## LOC100811081 Malic enzyme in Glycine max

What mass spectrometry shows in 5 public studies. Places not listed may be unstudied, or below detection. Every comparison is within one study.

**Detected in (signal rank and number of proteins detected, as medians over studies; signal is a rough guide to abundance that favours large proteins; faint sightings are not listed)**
* root | no. 650 of 5500 (1 study)
* alternative protein food | no. 1500 of 4300 (1 study)
* radicle | no. 1400 of 3100 (1 study)
* seed | no. 1600 of 3500 (1 study)
* leaf | no. 3900 of 7200 (1 study)